# Arih2, RBR-type E3 ubiquitin transferase, Rattus norvegicus

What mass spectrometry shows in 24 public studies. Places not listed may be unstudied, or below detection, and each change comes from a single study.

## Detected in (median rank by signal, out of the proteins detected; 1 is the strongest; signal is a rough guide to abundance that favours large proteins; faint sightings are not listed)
spermatids	no. 910 of 4200 (1 study)
spermatocytes	no. 1200 of 4300 (1 study)
testis	no. 2500 of 5600 (1 study)
heart left ventricle	no. 2100 of 3600 (2 studies, 2000 to 2200)
Sertoli cells	no. 2500 of 4400 (1 study)
heart	no. 2900 of 5500 (4 studies, 2300 to 3500)
cardiomyocytes	no. 3000 of 5500 (1 study)
heart primordium	no. 3400 of 7200 (1 study)
PC12 cells	no. 2500 of 3700 (2 studies, 2400 to 2500)
right atrium	no. 3100 of 5700 (1 study)
right ventricle	no. 3000 of 5300 (1 study)
left ventricle	no. 3000 of 5400 (1 study)
neurointermediate lobe of pituitary	no. 3500 of 7400 (2 studies)
NR8383 cells	no. 3300 of 6000 (1 study)
thymus	no. 2700 of 3800 (1 study)
primitive heart tube	no. 3700 of 7100 (1 study)
left atrium	no. 3300 of 5600 (1 study)
hippocampus	no. 4300 of 8500 (2 studies, 4100 to 4500)
frontal cortex	no. 3900 of 6700 (1 study)
cultured neuronal cells	no. 3800 of 6300 (1 study)
cerebellar white matter	no. 3400 of 4900 (1 study)
INS-1E cells	no. 5600 of 10000 (1 study)

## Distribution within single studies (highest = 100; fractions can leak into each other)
fractions of INS-1E cells: cytoplasm 100, whole 32

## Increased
7-day myotubes vs undifferentiated myoblasts [membrane-enriched fraction of rat L6 myoblast cell line differentiated into myotubes]: 1.4-fold (n=3)

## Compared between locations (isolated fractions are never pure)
cytoplasm vs total lysate [Rattus norvegicus INS-1E cells]: 2.3-fold higher (n=3)
testis vs kidney [Rattus norvegicus]: 3.7-fold higher (n=4)